# Gallus gallus Uncharacterized protein (HSPG2)

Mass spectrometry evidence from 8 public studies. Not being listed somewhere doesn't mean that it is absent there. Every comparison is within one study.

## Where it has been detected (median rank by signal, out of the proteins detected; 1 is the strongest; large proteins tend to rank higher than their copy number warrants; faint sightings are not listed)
  bursa of Fabricius (Gallus gallus with Reticuloendotheliosis virus)	rank 34 of 5600 (1 study)
  blood plasma	rank 220 of 660 (1 study)
  skeletal muscle	rank 410 of 1000 (1 study)
  liver	rank 1300 of 5300 (1 study)
  breast muscle	rank 790 of 1300 (1 study)
  brain	rank 2600 of 6300 (1 study)
  chondrogenic micromass culture	rank 2900 of 5900 (1 study)

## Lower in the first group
  chondrogenic micromass cultures from chicken embryonic limb bud chondroprogenitor cells; day 6 vs day 1 of chondrogenic culture: 2.4× (n=3)

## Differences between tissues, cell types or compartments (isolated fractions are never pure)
  Gallus gallus embryo cells; migrasomes (collagen) vs cell body: 2.5× higher (n=3)
  Gallus gallus embryo cells; migrasomes (trypsin) vs cell body: 2.3× higher (n=2)